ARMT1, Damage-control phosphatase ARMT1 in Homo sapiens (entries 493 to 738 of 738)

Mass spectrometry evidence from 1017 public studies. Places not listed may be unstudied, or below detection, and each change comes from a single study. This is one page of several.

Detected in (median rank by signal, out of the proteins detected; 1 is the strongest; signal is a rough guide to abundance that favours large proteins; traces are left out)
gastric cancer cell lines | rank 3200 of 7500 (1 study)
peripheral blood AML blasts | rank 2700 of 5500 (1 study)
HEL cells | rank 2700 of 5500 (1 study)
cartilage chondrocytes | rank 2000 of 3100 (1 study)
pluripotent stem cell-derived neurons | rank 2300 of 4100 (1 study)
liver metastasis | rank 3100 of 7000 (1 study)
iPSC-derived astrocytes | rank 3100 of 6900 (3 studies, 2300 to 4400)
glioma stem cells | rank 3400 of 8500 (2 studies, 2600 to 4200)
monocyte-derived mature dendritic cells (Homo sapiens with Human alphaherpesvirus 2) | rank 2300 of 3900 (1 study)
paraganglioma | rank 2200 of 3500 (1 study)
temporal lobe | rank 2300 of 3800 (1 study)
EBC-1 cells | rank 3100 of 7100 (1 study)
THP-1 cells (Homo sapiens with Semliki Forest virus) | rank 2600 of 4900 (1 study)
glioblastoma stem cells | rank 2200 of 3400 (1 study)
CD3+ T cells | rank 2100 of 3100 (1 study)
AMO-1 cells | rank 2700 of 5300 (1 study)
SCC61 cells | rank 2100 of 3300 (1 study)
frontal cortex | rank 2300 of 3900 (4 studies, 1600 to 3500)
A549 cells (Homo sapiens with Influenza B virus) | rank 2700 of 5300 (1 study)
breast | rank 3000 of 6600 (2 studies, 1800 to 4200)
A2780 cells | rank 3200 of 7300 (3 studies, 2400 to 4100)
VCaP cells | rank 3000 of 6300 (2 studies, 2600 to 3400)
peripheral blood leukemia cells | rank 2800 of 5600 (3 studies, 2400 to 3100)
LOUCY cells | rank 2300 of 3600 (1 study)
A431 cells | rank 2500 of 4400 (3 studies, 1700 to 2500)
HK-2 cells (Homo sapiens with Severe acute respiratory syndrome coronavirus 2) | rank 2500 of 4300 (1 study)
skin-derived mast cells | rank 2400 of 4100 (1 study)
Burkitt lymphoma tumor | rank 2600 of 4900 (1 study)
SD-1 cells | rank 2900 of 5700 (1 study)
aortic smooth muscle cells | rank 2800 of 5300 (1 study)
mature monocyte-derived dendritic cells (Homo sapiens with human herpesvirus 1) | rank 2300 of 3800 (1 study)
EA.hy926 cells | rank 3400 of 7900 (2 studies, 3100 to 3700)
SK-MEL-2 cells | rank 3100 of 6600 (1 study)
pancreas | rank 3000 of 6300 (2 studies, 3000 to 3100)
gingival fibroblasts (Homo sapiens with Human alphaherpesvirus 1) | rank 2800 of 5200 (1 study)
giant cell tumor of bone cells | rank 3200 of 7000 (1 study)
NIH:OVCAR-3 cells | rank 2700 of 4900 (1 study)
cerebellum | rank 2400 of 3700 (4 studies, 1800 to 2500)
skull bone marrow | rank 2600 of 4300 (1 study)
Calu-3 cells | rank 3400 of 7400 (2 studies, 2900 to 3800)
U-87 MG cells | rank 3500 of 7900 (2 studies, 2200 to 4700)
SUM159PT cells | rank 2900 of 5600 (5 studies, 940 to 3500)
HFF cells infected with parasites (Toxoplasma gondii with Homo sapiens) | rank 2500 of 4000 (1 study)
pleura | rank 2900 of 5500 (1 study)
anterior lens capsule | rank 2900 of 5500 (1 study)
BLM cells | rank 3500 of 7700 (1 study)
pancreatic islets | rank 2700 of 4700 (3 studies, 2200 to 3400)
DU145 cells | rank 3100 of 6000 (1 study)
articular chondrocytes | rank 3400 of 7200 (1 study)
osteosarcoma cells | rank 3300 of 7100 (1 study)
SK-MEL-147 cells | rank 3500 of 8000 (1 study)
leukemic stem/progenitor cells | rank 3500 of 7800 (1 study)
liver spheroids | rank 3100 of 5900 (1 study)
KG-1 cells | rank 3100 of 6000 (1 study)
KG-1a cells | rank 3100 of 6000 (1 study)
KM12 cells | rank 3000 of 5500 (2 studies, 1400 to 4500)
brain organoids (Homo sapiens with Oropouche virus) | rank 2900 of 5200 (1 study)
DKFZ-BT66 cells | rank 3100 of 5700 (1 study)
AGS cells | rank 3000 of 5300 (3 studies, 2400 to 3300)
A431/CCKBR cells | rank 2400 of 3500 (1 study)
PLB-985 cells | rank 3100 of 5900 (1 study)
astrocytes | rank 3100 of 5600 (1 study)
epidermis of skin equivalent | rank 2500 of 3700 (1 study)
EGI-1 cells | rank 3100 of 5800 (1 study)
HUVEC-CS cells | rank 3200 of 5900 (1 study)
HLE-B3 cells | rank 2800 of 4600 (1 study)
C-28/I2 cells | rank 2600 of 3800 (1 study)
pelvis bone marrow | rank 3100 of 5500 (1 study)
heart | rank 2700 of 4200 (3 studies, 1300 to 2900)
intermediate monocytes | rank 2700 of 4100 (1 study)
astrocytes (Homo sapiens with Severe acute respiratory syndrome coronavirus 2) | rank 3100 of 5600 (1 study)
MelJuSo cells | rank 3400 of 6700 (1 study)
prefrontal cortex | rank 3000 of 5100 (2 studies, 1100 to 4900)
melanoma | rank 3600 of 7400 (2 studies, 3200 to 4100)
CD4+ CAR-T cells | rank 3000 of 5100 (1 study)
ML-2 cells | rank 3300 of 5800 (1 study)
liver sinusoidal endothelial cells | rank 3600 of 6800 (1 study)
iPSC-derived endothelial cells | rank 3500 of 6700 (1 study)
SIG-M5 cells | rank 3300 of 5800 (1 study)
esophagus | rank 3300 of 5800 (3 studies, 1300 to 3500)
SK-N-BE(2)-C cells | rank 3000 of 4700 (1 study)
OV231 cells | rank 3700 of 7200 (1 study)
DKFZ-BT40 cells | rank 3300 of 5600 (1 study)
OCI-AML5 cells | rank 3400 of 5900 (1 study)
colon goblet cells | rank 3600 of 6800 (1 study)
low-grade serous ovarian carcinoma cell lines | rank 3300 of 5500 (1 study)
LS1034 cells | rank 3900 of 7900 (1 study)
ME-1 cells | rank 3400 of 5800 (1 study)
PEO1 cells | rank 3600 of 6300 (1 study)
A375R cells | rank 3400 of 5600 (1 study)
astrocytes (Homo sapiens with Human immunodeficiency virus 1 with Severe acute respiratory syndrome coronavirus 2) | rank 3400 of 5600 (1 study)
SK-N-BE(2) cells | rank 3700 of 6800 (2 studies, 3000 to 4400)
vertebra | rank 3500 of 5700 (1 study)
QBI-293 cells | rank 3900 of 7000 (1 study)
mobilized peripheral blood CD34+ cells | rank 4200 of 8300 (1 study)
OCI-AML2 cells | rank 3600 of 6100 (1 study)
JeKo-1 cells | rank 3500 of 5500 (1 study)
A549 cells (Homo sapiens with Human adenovirus C serotype 5) | rank 3500 of 5600 (1 study)
vertebra bone marrow | rank 3500 of 5400 (1 study)
kidney tubules | rank 3300 of 5000 (1 study)
granulosa cells | rank 3200 of 4600 (3 studies, 2100 to 3900)
proximal tubular epithelial cells | rank 3700 of 6400 (1 study)
transplanted colon organoids | rank 3900 of 6700 (1 study)
TIG-3 cells | rank 3900 of 6700 (1 study)
LPS141 cells | rank 3900 of 6600 (1 study)
iPSC-derived midbrain dopaminergic neurons | rank 4000 of 6800 (2 studies, 3400 to 4600)
tumor | rank 3900 of 6200 (1 study)
skin tumor | rank 4000 of 6500 (1 study)
Kasumi-1 cells | rank 3800 of 5900 (1 study)
exocrine pancreas | rank 3800 of 5800 (2 studies, 3200 to 4400)
CD34+ hematopoietic stem/progenitor cells | rank 4200 of 7000 (1 study)
pelvis | rank 3700 of 5400 (1 study)
valve interstitial cells | rank 4400 of 7600 (1 study)
SK-N-BE(2) cells (Homo sapiens with Human alphaherpesvirus 3) | rank 3800 of 5600 (1 study)
D283 Med cells | rank 5000 of 9600 (1 study)
head and neck squamous cell carcinoma tumor | rank 4900 of 9200 (1 study)
NCI-H292 cells | rank 4000 of 6000 (1 study)
KM12SM cells | rank 4200 of 6700 (1 study)
iPSC-derived midbrain progenitor cells | rank 4400 of 6700 (1 study)
KM12C cells | rank 4600 of 6800 (1 study)
MFM223 and MDA-MB-231 cells | rank 4700 of 6900 (1 study)
embryoid bodies | rank 4900 of 7200 (1 study)

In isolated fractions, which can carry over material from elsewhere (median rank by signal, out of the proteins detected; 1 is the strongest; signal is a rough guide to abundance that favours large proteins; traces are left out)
naive pluripotent stem cells, chromatin | rank 200 of 5600 (1 study)
SHEP21N cells, membranes | rank 270 of 3200 (1 study)
fibroblasts, cytosol (Homo sapiens with Murine respirovirus) | rank 550 of 5900 (1 study)
fibroblasts, cytosol | rank 590 of 6100 (1 study)
MCF-7 cells, extracellular vesicles | rank 400 of 2300 (2 studies, 360 to 430)
MDA-MB-231 cells, culture medium | rank 510 of 3000 (1 study)
retina, lysis buffer extract | rank 710 of 4400 (1 study)
MOLM-13 cells, mitochondria | rank 530 of 2100 (1 study)
MIA PaCa-2 cells, soluble fraction | rank 550 of 2000 (1 study)
glioblastoma cells, culture medium | rank 600 of 2300 (1 study)
HEK293 cells, cytosol | rank 760 of 3500 (1 study)
KOPN-8 cells, cell surface | rank 600 of 2100 (1 study)
HUVEC, culture medium | rank 790 of 3100 (1 study)
PANC-1 cells, culture medium | rank 790 of 2800 (1 study)
retina, RIPA buffer extract | rank 1100 of 4600 (1 study)
IMR-90 cells, soluble fraction | rank 1400 of 7100 (1 study)
spinal cord, synaptoneurosomes | rank 1300 of 5500 (1 study)
HEK293F cells, cytoplasm | rank 1500 of 5700 (1 study)
HEK293 cells, soluble fraction | rank 1300 of 4200 (1 study)
LS1034 cells, culture medium | rank 1600 of 5700 (1 study)
HEK293T cells, microsomes | rank 1700 of 6400 (1 study)

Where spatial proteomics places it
cytosol | U2OS cells, NCI-H1975 cells, Flp-In 293 cells, HEK293 cells, SGBS adipocytes, SGBS preadipocytes, iNeurons, A549 cells

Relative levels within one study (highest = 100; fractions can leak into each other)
MCF7 cells 100, LCC2 cells 86, HCC1954 cells 37, HCC70 cells 35, down to HCC1187 cells 22
MCF7 cells 100, HCC1419 cells 51, T47D cells 50, CAL-51 cells 43, down to SUM149PT cells 22
RKO cells 100, induced pluripotent stem cells 71, HT-29 cells 46
KOPN-8 cells cell surface 100, BEL-1 cells cell surface 29, BV-173 cells cell surface 29, SUP-B15 cells cell surface 24, down to EBV B lymphoblastoid cells cell surface 16
EOL-1 cells 100, MM6 cells 88, OCI-AML3 cells 83, Mono-Mac-6 cells 62, down to Kasumi-1 cells 18
SK-MEL-1 cells 100, A375 cells 78, SK-MEL-3 cells 76, G-361 cells 71, down to SH-4 cells 50
COR-L24 cells 100, TT cells 70, SU.86.86 cells 53, KYSE-270 cells 47
2102Ep cells 100, embryonic stem cells 99, foreskin fibroblasts 35
HEK293T cells 100, Jurkat cells 76, CAL-33 cells 68, SK-N-AS cells 34
adipocytes 100, white adipose tissue 62, stromal vascular fraction 39
Huh7 cells 100, PLC/PRF/5 cells 85, HepG2 cells 77, SNU-182 cells 74, down to PH5CH hepatocytes 27
MCF7 cells 100, SK-MEL-2 cells 17, Jurkat cells 14, A431 cells 14, down to SK-MEL-147 cells 7
PANC-1 cells 100, AsPC-1 cells 95, HPAC cells 72, MIA PaCa-2 cells 65, down to Panc 10.05 cells 26
MCF7 cells 100, HepG2 cells 83, U2OS cells 74, Jurkat cells 65, down to A549 cells 10
Huh7 cells 100, PLC/PRF/5 cells 85, HepG2 cells 77, SNU-182 cells 74, down to PH5CH-LTm cells 15
NCI-H23 cells culture medium 100, NCI-H1437 cells culture medium 46, NCI-H1975 cells culture medium 42
IGROV1 cells 100, SK-OV-3 cells 62, KURAMOCHI cells 53, ES-2 cells 47, down to OVSAHO cells 5
fractions of neural stem cells: cytosol 100, whole 89, nucleus 22
fractions of HEK293T cells: SEC61b-positive ER membrane vesicles 100, whole 82, microsomes 56

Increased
surgically resected breast tissue from patients with triple-negative breast cancer; triple-negative breast tumor vs matched adjacent non-tumor tissue: 2.2x (n=9)
human Calu-3 cells; SARS-CoV-2 infection (24 h) vs mock: 1.6x (n=3)
engineered cardiac microtissues from human embryonic stem cell-derived cardiomyocytes and fibroblasts; hESC-macrophage engraftment vs no macrophages, day 3: 1.5x (n=7)
crude chromatin fraction of human HEK293 cells; heat shock vs control: 3.8x (n=3)
crude chromatin fraction of human HEK293 cells; heat shock followed by recovery vs control: 3.9x (n=3)
human HEK293T cells; MG132 vs DMSO in cysteine-free medium: 2.4x (n=4)
CD34-positive hematopoietic stem cells from mobilized peripheral blood of healthy donors, expanded in vitro; 14 days on 2D polystyrene vs day 0: 1.8x (n=4)
CD34-positive hematopoietic stem cells from mobilized peripheral blood of healthy donors, expanded in vitro; 14 days on 3D PDMS scaffolds vs day 0: 1.9x (n=4)
human Hep3B hepatoma cells with endogenous PNPLA3 (HiBiT-tagged); PNPLA3-I148M vs wild-type PNPLA3: 1.4x (n=8)
human induced pluripotent stem cells undergoing hepatogenic differentiation; day 12 of hepatogenic differentiation vs day 0 undifferentiated: 2.5x (n=4)
human induced pluripotent stem cells undergoing hepatogenic differentiation; day 12 of HC3X differentiation vs day 0 undifferentiated: 3.8x (n=4)
human induced pluripotent stem cells undergoing hepatogenic differentiation; day 20 of HC3X differentiation vs day 0 undifferentiated: 3.1x (n=4)
hepatic progenitor cells (day 9 of differentiation) derived from human embryonic stem cells; HNF4A DNA-binding domain deletion vs wild type, at day 9: 1.7x (n=4)
human Ff-I01 iPSCs differentiated into hepatocyte-like cells in 2D culture; day 4 of differentiation vs day 0 iPSCs: 1.9x (n=2)
human Ff-I01 iPSCs differentiated into hepatocyte-like cells in 2D culture; day 21 of differentiation vs day 0 iPSCs: 1.7x (n=3)
human MCF-7 breast cancer cells FACS-sorted from 3D spheroids; co-culture with neural progenitor cells vs spheroids alone: 1.3x (n=4)
human MCF7 breast cancer cells; long-term estrogen-deprived (LTED) vs parental, both serum-starved and unstimulated: 1.7x (n=3)
human MCF7 breast cancer cells; long-term estrogen-deprived (LTED) cells in their own estrogen-free medium vs parental cells in normal medium: 1.8x (n=3)
human MCF7 breast cancer cells; long-term estrogen deprivation vs parental regular medium: 1.9x (n=3)
human MDA-MB-231BR breast cancer cells; Plasmax vs DMEM culture medium: quantified only in Plasmax (n=3)
human PaTu-8902 pancreatic cancer cells; 5 uM brequinar (7 days) vs DMSO: 1.4x (n=3)
human RD embryonal rhabdomyosarcoma cells; STAU1 knockdown vs control: 1.6x (n=3)
human WERI-RB1 retinoblastoma cells; etoposide-resistant WERI-ETOR vs parental WERI-RB1: 2x (n=5)

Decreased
human acute myeloid leukaemia cells; TGS1 knockdown vs control shRNA: 2.7x (n=3)
extracellular vesicles isolated from human amniotic fluid; term vs second trimester gestation: 2.9x (n=6)
primary B cells isolated from human peripheral blood and cultured; EBV infection (2 days) vs uninfected: 1.4x (n=3)
primary B cells isolated from human peripheral blood and cultured; EBV infection (4 days) vs uninfected: 1.4x (n=3)
human cerebral organoids derived from stem cells; day 25 vs day 0 of differentiation: 1.6x (n=4)
human cerebral organoids derived from stem cells; day 70 vs day 0 of differentiation: 1.5x (n=4)
10-week cortical organoids differentiated from human induced pluripotent stem cells vs human induced pluripotent stem cells (UCLiOO017-A-1 line); cortical organoids (IDMA medium) vs undifferentiated iPSCs: 4.3x (n=3)
10-week cortical organoids differentiated from human induced pluripotent stem cells vs human induced pluripotent stem cells (UCLiOO017-A-1 line); cortical organoids (BrainPhys medium) vs undifferentiated iPSCs: 4.5x (n=3)
human HFFF-TERT fibroblasts; MG132 (from 2 h after infection) vs no MG132, in vaccinia virus infection at 12 h: 1.4x (n=3)
human hiPSC-derived Ngn2-induced neurons vs human hiPSCs; Ngn2-induced neurons (18 days) vs hiPSCs: 4.7x (n=2)
H9 human embryonic stem cells differentiating into induced neurons by NGN2 induction; day 6 vs day 0 of neuronal differentiation: 1.3x (n=2)
H9 human embryonic stem cells differentiating into induced neurons by NGN2 induction; day 8 vs day 0 of neuronal differentiation: 1.3x (n=2)
H9 human embryonic stem cells differentiating into induced neurons by NGN2 induction; day 12 vs day 0 of neuronal differentiation: 1.6x (n=2)
human iPSC-derived NGN2-induced glial-free excitatory neurons (igNeurons) differentiated from iPSCs; day 40 neurons vs undifferentiated iPSCs: 1.6x (n=3)
human iPSC-derived cells carrying doxycycline-inducible NGN2, cultured feeder-free; day 14 of neuronal induction vs undifferentiated iPSCs: 1.9x (n=3)
human KOLF2.1J iPSCs differentiated into neurons in culture; day 7 of neuronal differentiation vs undifferentiated iPSCs: 1.7x (n=5)
human NGN3-inducible iPSC-derived neurons (NGN3m line) differentiated in culture; day 5 vs day 0 of doxycycline-induced NGN3 differentiation: 2.6x (n=3)
human NGN3-inducible iPSC-derived neurons (NGN3m line) differentiated in culture; day 5 vs day 3 of doxycycline-induced NGN3 differentiation: 2.2x (n=3)
human Ff-I01 iPSCs differentiated into hepatocyte-like cells in 2D culture; day 7 of differentiation vs day 0 iPSCs: 1.3x (n=3)
NP-40-soluble proteins of human K562 cells; heat shock (2 h recovery) vs mock shock: 1.4x (n=3)
immortalized human KM155C25 skeletal muscle satellite cells; differentiation day 3 (72 h) vs proliferating myoblasts (day -1): 1.3x (n=3)
immortalized human KM155C25 skeletal muscle satellite cells; differentiation day 4 (96 h) vs proliferating myoblasts (day -1): 1.3x (n=3)
immune cell-depleted cell pellets (tumor, hepatocyte and stromal cells) from liver tissue of patients with hepatocellular carcinoma; hepatocellular carcinoma tumor vs adjacent non-tumorous liver: 2.5x (n=29)
human LM3 hepatocellular carcinoma cells; MALAT1 knockdown vs negative control: 2x (n=3)
human MCF7 breast cancer cells; co-culture with MDA-MB-231 cells (24 h, Transwell) vs culture alone: 1.3x (n=3)
human MCF7 breast cancer cells; tamoxifen-resistant (TAMR) vs parental, both serum-starved and unstimulated: 1.5x (n=3)
human MCF7 breast cancer cells; tamoxifen-resistant (TAMR) cells with 4-hydroxytamoxifen vs parental cells in normal medium: 1.8x (n=3)
hSYN1::dTomato-positive cells FACS-sorted from telencephalic organoids grown from human H9 dual reporter stem cells; day 120 vs day 40 in hSYN1::dTomato+ neurons: 1.4x (n=3)
human PC3 prostate cancer cells vs human RWPE-1 benign prostate epithelial cells; PC3 prostate cancer cells vs benign RWPE-1 cells, both in MEM: 2.3x (n=3)
in vitro differentiated human SGBS adipocytes; 10 µM TBBPA vs DMSO (8 days): 1.6x (n=4)
human naive pluripotent stem cells differentiated in 2D culture toward trophectoderm; 2% DMSO vs N2B27 medium without DMSO: 2.1x
human U-2 OS osteosarcoma cells; CPSF6 knockdown vs non-silencing control, both at 37 °C: 8.1x (n=4)
human U-2 OS osteosarcoma cells; CPSF6 knockdown vs non-silencing control, both at 32 °C: 5.9x (n=4)
human U-2 OS osteosarcoma cells; CPSF6 knockdown vs non-silencing control, both at 39 °C: 11x (n=4)

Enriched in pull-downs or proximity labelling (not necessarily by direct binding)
His-PARP10 pull-downs from human HCT116 cell lysate; PARP10 pull-down vs control pull-down: 2.1x (n=4)
acyl-biotin exchange streptavidin pull-downs from human HEK293 cells; hydroxylamine-treated (S-palmitoylated protein enrichment) vs no hydroxylamine control: quantified only in hydroxylamine (n=4)
GFP-Trap pull-downs from human HEK293T cells transiently expressing split-Venus constructs; ARL6IP1-FAM134B heterodimer (V1-ARL6IP1/V2-FAM134B) pull-down vs Venus control: 2x (n=3)

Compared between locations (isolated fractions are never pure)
Homo sapiens; embryonal carcinoma cells vs foreskin fibroblasts: 3.1x higher (n=3)
Homo sapiens; primary adipocytes vs stromal vascular fraction: 2.6x higher (n=7)
Homo sapiens CD4+ T cells; nucleus vs cytosol, resting cells: 3.8x lower (n=3)
Homo sapiens CD4+ T cells; membrane/organelle fraction vs cytosol, resting cells: 3.6x lower (n=3)
cortical brain tissue of healthy adult humans; isolated cerebral vessels vs bulk cortical tissue: 5.1x lower (n=4)
Homo sapiens; embryonic stem cells vs foreskin fibroblasts: 2.9x higher (n=3)
Homo sapiens; fibroblasts vs embryonic stem cells: 4.1x lower (n=3)
Homo sapiens; HCT116 vs HCT15 cells, both with BSA vehicle: 1.8x lower (n=6)
Homo sapiens HEK293F cells; nuclear fraction vs cytoplasmic fraction: quantified only in cytoplasm input (n=4)
human HEK293T cells expressing cleavable epitope-tagged REEP5; microsomes vs cell lysate: 1.6x lower (n=3)
human HEK293T cells expressing cleavable epitope-tagged SEC61b; microsomes vs cell lysate: 1.5x lower (n=3)
Homo sapiens; HepG2 cells vs PH5CH hepatocytes: 2.8x higher (n=3)
Homo sapiens iPSC-derived cortical neurons; neurites vs somata, wild-type ZNF804A: 2.3x higher (n=5)
Homo sapiens; KURAMOCHI vs OVSAHO cells: 7.5x higher (n=6)
Homo sapiens; KURAMOCHI vs NIHOVCAR3 cells: 2.5x higher (n=6)
Homo sapiens; MCF-7 vs HEK293 cells: 3.6x higher (n=3)
human neural stem cells; nucleus vs whole cell input: 3.5x lower (n=4)
human neural stem cells; nucleus vs cytosol: 4.2x lower (n=4)
Homo sapiens; hSYN1::dTomato+ neurons vs SOX2::EGFP+ progenitors at day 90: 1.3x lower (n=3)
Homo sapiens; islets vs exocrine tissue, non-pregnant: 1.5x higher (n=6)
Homo sapiens; RKO cells vs iPSCs: 1.4x higher (n=3)
Homo sapiens; whole adipose tissue vs stromal vascular fraction: 1.7x higher (n=7)

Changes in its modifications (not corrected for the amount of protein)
K46 acetylation (Q9H993): human HAP1 cells; HDAC3 knockout with catalytically inactive HDAC3 vs wild type: 1.3x lower (n=3)